== 3-Oxocholic acid ==

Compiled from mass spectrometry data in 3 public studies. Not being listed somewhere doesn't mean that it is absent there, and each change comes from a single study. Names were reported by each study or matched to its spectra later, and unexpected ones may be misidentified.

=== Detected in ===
- feces (Homo sapiens): 1 study
- small intestine contents (Mus musculus): 1 study
- liver (Mus musculus): 1 study

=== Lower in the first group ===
- feces of healthy adult humans | centenarians vs young adults (21-55 years) | 6.6× (n=48)
- feces of healthy adult humans | centenarians vs elderly (85-89 years) | 1.7× (n=108)